Title: CCT4 T-complex protein 1 subunit delta, Felis catus [A0ABI7VRY6]

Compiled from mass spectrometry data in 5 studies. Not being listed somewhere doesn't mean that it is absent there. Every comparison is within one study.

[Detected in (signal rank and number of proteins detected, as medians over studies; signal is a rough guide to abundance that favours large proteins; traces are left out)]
oocytes — no. 190 of 3200 (1 study)
renal cortex — no. 180 of 2600 (1 study)
renal medulla — no. 290 of 2400 (1 study)
brain — no. 300 of 1300 (1 study)
blood serum — no. 650 of 1600 (1 study)
skeletal muscle — no. 1200 of 2100 (1 study)